**SRBD1 (S1 RNA binding domain 1), Sus scrofa**

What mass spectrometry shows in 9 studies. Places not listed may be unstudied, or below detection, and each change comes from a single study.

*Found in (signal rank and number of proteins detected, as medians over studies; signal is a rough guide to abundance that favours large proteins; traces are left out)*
  pituitary gland — #1400 of 6400 (1 study)
  granulosa cells — #1200 of 3700 (2 studies, 1000 to 1400)
  proximal colon — #1800 of 3500 (1 study)
  pancreas — #3100 of 6500 (2 studies, 3000 to 3100)
  pancreatic ductal organoids — #3500 of 8300 (1 study)
  anterior pituitary cells — #3900 of 6400 (1 study)
  lung — #3900 of 6100 (1 study)